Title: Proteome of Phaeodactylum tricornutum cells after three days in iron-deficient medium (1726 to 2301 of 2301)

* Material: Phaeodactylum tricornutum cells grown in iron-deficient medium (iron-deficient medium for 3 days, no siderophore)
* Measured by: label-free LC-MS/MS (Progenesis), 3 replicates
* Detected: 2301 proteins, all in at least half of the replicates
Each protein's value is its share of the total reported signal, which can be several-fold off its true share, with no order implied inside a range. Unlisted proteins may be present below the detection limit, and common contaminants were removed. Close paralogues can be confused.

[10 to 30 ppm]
gene_or_accession,description
118410968,hypothetical protein PhtrCp006
118411017,DNA-directed RNA polymerase beta chain
118411018,DNA-directed RNA polymerase beta' chain
118411024,iron-sulfur cluster formation ABC transporter
219109585,predicted protein
219109637,predicted protein
219109704,predicted protein
219109743,predicted protein
219109745,predicted protein
219109761,predicted protein
219109783,predicted protein
219109789,predicted protein
219109828,predicted protein
219109870,predicted protein
219109876,predicted protein
219109886,predicted protein
219109906,predicted protein
219109933,predicted protein
219109981,predicted protein
219109993,predicted protein
219109999,predicted protein
219110205,predicted protein
219110215,predicted protein
219110225,predicted protein
219110245,predicted protein
219110263,predicted protein
219110281,predicted protein
219110323,predicted protein
219110335,predicted protein
219110363,predicted protein
219110405,1-deoxy-d-xylulose-5-phosphate reductoisomerase
219110449,predicted protein
219110585,predicted protein
219110591,predicted protein
219110615,predicted protein
219110715,predicted protein
219110957,PP5/FYPP plant-like protein
219111041,predicted protein
219111067,predicted protein
219111083,predicted protein
219111089,predicted protein
219111133,predicted protein
219111163,predicted protein
219111195,predicted protein
219111265,predicted protein
219111271,predicted protein
219111279,predicted protein
219111345,predicted protein
219111373,predicted protein
219111395,predicted protein
219111423,predicted protein
219111499,predicted protein
219111527,predicted protein
219111529,chromatin assembly factor subunit c
219111571,probable chorismate mutase
219111591,predicted protein
219111681,predicted protein
219111791,predicted protein
219111829,predicted protein
219111889,predicted protein
219111985,predicted protein
219111987,predicted protein
219112011,predicted protein
219112027,predicted protein
219112057,predicted protein
219112071,predicted protein
219112085,predicted protein
219112103,predicted protein
219112129,predicted protein
219112135,predicted protein
219112151,predicted protein
219112273,predicted protein
219112435,predicted protein
219112441,predicted protein
219112467,predicted protein
219112493,predicted protein
219112521,
219112549,predicted protein
219112565,predicted protein
219112581,predicted protein
219112583,predicted protein
219112737,predicted protein
219112767,predicted protein
219112807,heat shock protein Hsp20
219112815,predicted protein
219112825,predicted protein
219112845,predicted protein
219112855,predicted protein
219112863,predicted protein
219112891,predicted protein
219112987,predicted protein
219112991,predicted protein
219113081,predicted protein
219113085,UDP-N-acetylglucosamine--peptide N-acetylglucosaminyltransferase
219113135,predicted protein
219113221,predicted protein
219113227,predicted protein
219113311,predicted protein
219113351,predicted protein
219113543,predicted protein
219113617,predicted protein
219113625,predicted protein
219113641,predicted protein
219113665,predicted protein
219113685,predicted protein
219113743,predicted protein
219113785,predicted protein
219113809,predicted protein
219113855,predicted protein
219113965,predicted protein
219114006,predicted protein
219114246,predicted protein
219114254,predicted protein
219114258,predicted protein
219114286,predicted protein
219114451,predicted protein
219114504,predicted protein
219114534,2-hydroxyacid dehydrogenase
219114725,"mannose-6-phosphate isomerase, type"
219114743,predicted protein
219114759,predicted protein
219114763,predicted protein
219114813,predicted protein
219114861,transport protein
219114907,predicted protein
219114913,predicted protein
219114949,predicted protein
219114963,"P2B, P type ATPase"
219114981,predicted protein
219115011,predicted protein
219115163,predicted protein
219115235,predicted protein
219115317,predicted protein
219115327,predicted protein
219115381,predicted protein
219115409,predicted protein
219115423,predicted protein
219115431,predicted protein
219115453,predicted protein
219115465,predicted protein
219115603,predicted protein
219115625,CULlin protein 4
219115693,predicted protein
219115739,predicted protein
219115842,predicted protein
219115850,predicted protein
219115858,lutein deficient 1-like protein
219115900,predicted protein
219115916,predicted protein
219115932,predicted protein
219116066,predicted protein
219116168,predicted protein
219116262,predicted protein
219116310,predicted protein
219116378,predicted protein
219116384,predicted protein
219116420,predicted protein
219116428,predicted protein
219116468,predicted protein
219116484,predicted protein
219116492,predicted protein
219116586,predicted protein
219116689,predicted protein
219116787,predicted protein
219116807,predicted protein
219116827,predicted protein
219116889,precursor of fumarase fumarase
219116927,predicted protein
219117015,predicted protein
219117021,predicted protein
219117033,predicted protein
219117103,predicted protein
219117121,predicted protein
219117179,predicted protein
219117205,predicted protein
219117237,predicted protein
219117323,predicted protein
219117339,predicted protein
219117355,predicted protein
219117395,predicted protein
219117471,predicted protein
219117610,predicted protein
219117618,predicted protein
219117644,predicted protein
219117660,predicted protein
219117666,predicted protein
219117712,predicted protein
219117720,f-actin capping protein
219117731,predicted protein
219117762,predicted protein
219117800,predicted protein
219117896,predicted protein
219117940,predicted protein
219117944,predicted protein
219117994,predicted protein
219117996,predicted protein
219118030,predicted protein
219118096,predicted protein
219118126,predicted protein
219118151,predicted protein
219118195,predicted protein
219118199,predicted protein
219118209,predicted protein
219118286,predicted protein
219118292,predicted protein
219118343,predicted protein
219118454,predicted protein
219118467,predicted protein
219118469,predicted protein
219118477,predicted protein
219118521,predicted protein
219118535,predicted protein
219118650,predicted protein
219118674,predicted protein
219118682,predicted protein
219118689,predicted protein
219118734,predicted protein
219118783,predicted protein
219118813,predicted protein
219118827,predicted protein
219118843,predicted protein
219118893,predicted protein
219118957,predicted protein
219118997,predicted protein
219119017,predicted protein
219119101,predicted protein
219119275,predicted protein
219119306,predicted protein
219119322,predicted protein
219119422,predicted protein
219119462,predicted protein
219119547,predicted protein
219119555,predicted protein
219119578,predicted protein
219119668,predicted protein
219119710,predicted protein
219119725,predicted protein
219119768,predicted protein
219119847,predicted protein
219119866,predicted protein
219119904,predicted protein
219119919,predicted protein
219119943,predicted protein
219119958,predicted protein
219120068,predicted protein
219120073,aldolase fructose-6-phosphate-aldolase
219120081,predicted protein
219120092,predicted protein
219120155,predicted protein
219120182,translation initiation factor eif-2bgamma
219120203,predicted protein
219120270,phenylalanyl-trna synthetase class IIc family protein
219120373,predicted protein
219120488,predicted protein
219120560,predicted protein
219120591,predicted protein
219120596,predicted protein
219120706,predicted protein
219120717,predicted protein
219120815,predicted protein
219120849,predicted protein
219120889,glycosyl hydrolase/mannosidase
219120929,predicted protein
219120951,predicted protein
219120965,predicted protein
219121019,predicted protein
219121033,predicted protein
219121045,predicted protein
219121049,predicted protein
219121088,predicted protein
219121180,COP9 SigNalosome subunit 3
219121218,predicted protein
219121256,predicted protein
219121287,predicted protein
219121341,predicted protein
219121444,predicted protein
219121459,predicted protein
219121474,predicted protein
219121562,predicted protein
219121575,predicted protein
219121585,predicted protein
219121589,predicted protein
219121623,predicted protein
219121689,predicted protein
219121696,predicted protein
219121710,non ribosomal peptide synthase
219121817,predicted protein
219121823,predicted protein
219121827,"imitation switch isoform 1, alias nucleosome remodeling factor 140 kDa subunit"
219121954,"endo-1,3-beta-glucosidase"
219121987,predicted protein
219122114,predicted protein
219122127,COP9 SigNalosome subunit 4
219122137,predicted protein
219122152,predicted protein
219122333,predicted protein
219122347,predicted protein
219122368,predicted protein
219122397,alcohol dehydrogenase
219122526,predicted protein
219122545,predicted protein
219122607,predicted protein
219122613,predicted protein
219122650,glycerol-3-phosphate o-acyltransferase
219122652,predicted protein
219122751,predicted protein
219122761,anti-viral guanylate-binding protein
219122957,predicted protein
219122989,predicted protein
219123052,predicted protein
219123135,predicted protein
219123497,predicted protein
219123501,predicted protein
219123503,predicted protein
219123551,pyrophosphate-dependent phosphofructose kinase
219123573,predicted protein
219123654,predicted protein
219123905,predicted protein
219123930,predicted protein
219123938,predicted protein
219123984,predicted protein
219124066,predicted protein
219124143,predicted protein
219124153,predicted protein
219124216,predicted protein
219124327,predicted protein
219124342,predicted protein
219124485,predicted protein
219124492,predicted protein
219124511,predicted protein
219124674,predicted protein
219124676,predicted protein
219124799,predicted protein
219124822,predicted protein
219124839,"P4, P type ATPase"
219124889,predicted protein
219124975,predicted protein
219125065,predicted protein
219125081,predicted protein
219125087,predicted protein
219125246,predicted protein
219125272,predicted protein
219125301,damage-specific DNA binding protein 1
219125391,predicted protein
219125420,predicted protein
219125424,channel voltage activated chloride channel
219125435,predicted protein
219125506,3R-hydroxyacyl-[acyl carrier protein] dehydrase
219125516,predicted protein
219125527,predicted protein
219125548,thioredoxin h
219125604,predicted protein
219125608,mannosyltransferase
219125691,predicted protein
219125843,predicted protein
219125951,predicted protein
219125965,predicted protein
219126118,predicted protein
219126220,predicted protein
219126256,predicted protein
219126268,predicted protein
219126305,predicted protein
219126381,predicted protein
219126419,predicted protein
219126504,predicted protein
219126558,predicted protein
219126565,predicted protein
219126611,predicted protein
219126690,kinase pyruvate kinase 5
219126792,predicted protein
219126810,predicted protein
219126839,predicted protein
219126869,predicted protein
219126963,predicted protein
219127089,predicted protein
219127092,predicted protein
219127117,predicted protein
219127161,predicted protein
219127188,predicted protein
219127194,predicted protein
219127200,predicted protein
219127244,predicted protein
219127288,predicted protein
219127415,predicted protein
219127438,n-methyl transferase
219127475,predicted protein
219127494,predicted protein
219127535,predicted protein
219127538,predicted protein
219127600,predicted protein
219127693,predicted protein
219127712,predicted protein
219127738,predicted protein
219127817,predicted protein
219127857,predicted protein
219127961,predicted protein
219128071,ubiquitin-conjugating enzyme 1
219128086,predicted protein
219128103,"L-galactono-1,4-lactone dehydrogenase"
219128128,predicted protein
219128152,predicted protein
219128265,predicted protein
219128271,predicted protein
219128277,predicted protein
219128344,predicted protein
219128465,predicted protein
219128469,predicted protein
219128557,predicted protein
219128705,l-serine ammonia-lyase
219128707,predicted protein
219128716,predicted protein
219128720,predicted protein
219128747,predicted protein
219128956,predicted protein
219129156,predicted protein
219129200,predicted protein
219129361,predicted protein
219129491,predicted protein
219129495,predicted protein
219129570,vacuolar protein
219129641,predicted protein
219129662,predicted protein
219129729,lutein deficient 1-like protein
219129895,predicted protein
219129906,predicted protein
219129945,predicted protein
219129977,predicted protein
219130087,predicted protein
219130275,predicted protein
219130364,predicted protein
219130446,predicted protein
219130455,predicted protein
219130465,predicted protein
219130500,predicted protein
219130724,predicted protein
219130726,predicted protein
219130732,predicted protein
219130772,predicted protein
219130801,predicted protein
219130822,predicted protein
219130881,Tic55 component of chloroplast import machinery
219130905,predicted protein
239925803,myosin 29
239925817,myosin G
295792212,plastid Omp85-like protein
383930530,rps2 gene product (mitochondrion)
383930542,rps3 gene product (mitochondrion)

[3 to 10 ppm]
gene_or_accession,description
118411019,DNA-directed RNA polymerase beta' chain
219109515,predicted protein
219109629,predicted protein
219109654,predicted protein
219109729,predicted protein
219110097,predicted protein
219110177,Sad1 and UNC84 domain containing
219110179,predicted protein
219111323,predicted protein
219111365,predicted protein
219111375,predicted protein
219111637,predicted protein
219111793,predicted protein
219111975,predicted protein
219112041,predicted protein
219112107,predicted protein
219112127,predicted protein
219112141,predicted protein
219112403,predicted protein
219113019,predicted protein
219113141,predicted protein
219113167,predicted protein
219113247,predicted protein
219113519,predicted protein
219113529,predicted protein
219113877,predicted protein
219114445,predicted protein
219114508,predicted protein
219114713,predicted protein
219114925,mannosyltransferase
219115201,predicted protein
219115643,hydroxymethylbutenyl diphosphate reductase
219115788,predicted protein
219115804,fumarate reductase flavoprotein
219115870,predicted protein
219116032,predicted protein
219116068,predicted protein
219116314,predicted protein
219116320,predicted protein
219116522,predicted protein
219116636,predicted protein
219117061,predicted protein
219117093,predicted protein
219117141,predicted protein
219117143,predicted protein
219117197,predicted protein
219117373,predicted protein
219117419,methylmalonyl-coa mutase
219117473,predicted protein
219117517,predicted protein
219117671,cohesin
219118345,predicted protein
219118471,predicted protein
219118527,predicted protein
219118579,predicted protein
219118761,predicted protein
219119015,enoyl-coa hydratase
219119059,predicted protein
219119900,predicted protein
219119902,predicted protein
219120014,predicted protein
219120045,predicted protein
219120056,predicted protein
219120106,predicted protein
219120207,predicted protein
219120255,predicted protein
219120608,kinesin family-like protein
219120987,voltage activated chloride channel CLC7 type
219121229,predicted protein
219121233,predicted protein
219121424,predicted protein
219121539,predicted protein
219121602,predicted protein
219121704,predicted protein
219121764,predicted protein
219121963,predicted protein
219121994,predicted protein
219122314,predicted protein
219122318,predicted protein
219122534,predicted protein
219123202,predicted protein
219123331,predicted protein
219123768,predicted protein
219123863,predicted protein
219123928,predicted protein
219123982,phosphoglycolate phosphatase
219124134,predicted protein
219124201,predicted protein
219124254,predicted protein
219124412,predicted protein
219124502,predicted protein
219124590,predicted protein
219124772,predicted protein
219124801,predicted protein
219125259,CULlin protein 3
219125579,predicted protein
219125963,predicted protein
219126056,predicted protein
219126112,predicted protein
219126214,predicted protein
219126224,predicted protein
219126370,predicted protein
219126938,predicted protein
219126977,predicted protein
219127034,predicted protein
219127252,predicted protein
219127456,predicted protein
219127691,predicted protein
219127698,phosphatase
219127815,predicted protein
219127998,predicted protein
219128327,predicted protein
219128749,predicted protein
219129052,predicted protein
219129927,predicted protein
219130119,predicted protein
219130144,isomerase glucose-6-phosphate isomerase
219130572,macrocin o-methyltransferase domain-containing protein
219130849,predicted protein
383930533,rps12 gene product (mitochondrion)
383930540,rpl2 gene product (mitochondrion)

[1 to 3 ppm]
id,description
219110691,succinate semialdehyde dehydrogenase
219111153,predicted protein
219111401,predicted protein
219111589,predicted protein
219118732,predicted protein
219122050,predicted protein
219122186,predicted protein
219124496,predicted protein